## PG 36:5

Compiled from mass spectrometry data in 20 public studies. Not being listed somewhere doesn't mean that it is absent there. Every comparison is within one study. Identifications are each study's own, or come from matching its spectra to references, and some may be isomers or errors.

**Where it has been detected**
* retina (Mus musculus) | 3 studies
* liver (Mus musculus) | 3 studies
* Huh-7 Lok cells (Homo sapiens) | 2 studies
* kidney (Mus musculus) | 2 studies
* skeletal muscle (Mus musculus) | 2 studies
* eggs (Aedes albopictus) | 1 study
* leaf (Arabidopsis thaliana) | 1 study
* root (Arabidopsis thaliana) | 1 study
* blood plasma (Homo sapiens) | 1 study
* Huh7 cells (Homo sapiens) | 1 study
* GSC 8-11 cells (Homo sapiens) | 1 study
* BT-549 cells (Homo sapiens) | 1 study
* hepatocytes (Homo sapiens) | 1 study
* blood plasma (Mus musculus) | 1 study
* sciatic nerve (Mus musculus) | 1 study
* cerebral cortex (Mus musculus) | 1 study
* CH12 cells (Mus musculus) | 1 study
* Neuro2A cells (Mus musculus) | 1 study
* heart (Mus musculus) | 1 study

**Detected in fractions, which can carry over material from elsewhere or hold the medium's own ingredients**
* corpus luteum, lipid droplets (Bos taurus) | 1 study

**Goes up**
* eleostearic acid (25 µM, 8 h) vs vehicle, both with non-targeting siRNA — human BT-549 breast cancer cells — 1.9-fold (n=3)
* eleostearic acid (25 µM, 8 h) vs vehicle, both with ACSL1 siRNA — human BT-549 breast cancer cells — 2.2-fold (n=3)
* high fat diet vs control diet, in wild-type mice — heart of 75-day-old mice — 2-fold (n=8)
* CHCHD10 S55L mutant vs wild type, both on control diet — heart of 75-day-old mice — 9.4-fold (n=8)

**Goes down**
* ACSL1 siRNA vs non-targeting siRNA, both with vehicle — human BT-549 breast cancer cells — 1.6-fold (n=3)